RHTO_06960 Protein of glucose/ribitol dehydrogenase family, Rhodotorula toruloides [M7X0S1]

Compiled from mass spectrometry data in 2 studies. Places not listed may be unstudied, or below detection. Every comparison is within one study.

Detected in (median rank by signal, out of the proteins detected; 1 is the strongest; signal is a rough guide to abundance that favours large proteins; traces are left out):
cultured cells; no. 1600 of 2600 (2 studies, 1200 to 2000)

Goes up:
120 h stationary phase vs 48 h exponential phase — Rhodotorula toruloides cells grown on xylose in batch bioreactors — 2.2-fold (n=3)
168 h late stationary phase vs 48 h exponential phase — Rhodotorula toruloides cells grown on xylose in batch bioreactors — 2.9-fold (n=3)